Chlorocebus sabaeus CHD7 (Chromodomain helicase DNA binding protein 7)

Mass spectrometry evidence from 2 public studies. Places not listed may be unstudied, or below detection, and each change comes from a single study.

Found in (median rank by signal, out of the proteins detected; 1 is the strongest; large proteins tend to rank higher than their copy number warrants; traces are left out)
- Vero E6 cells — no. 3100 of 6100 (1 study)
- Vero E6 cells (Chlorocebus sabaeus with Severe acute respiratory syndrome coronavirus 2) — no. 3500 of 6100 (1 study)
- COS-7 cells — no. 4200 of 7900 (1 study)